## COPA (Coatomer subunit alpha), Cavia porcellus [A0A286XE72]

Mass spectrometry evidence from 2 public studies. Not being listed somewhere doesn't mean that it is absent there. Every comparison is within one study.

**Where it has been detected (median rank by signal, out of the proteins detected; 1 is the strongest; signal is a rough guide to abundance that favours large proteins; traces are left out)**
• sclera	rank 50 of 6100 (1 study)
• choroid	rank 72 of 6700 (1 study)
• retina	rank 140 of 6600 (1 study)
• cochlea	rank 340 of 1300 (1 study)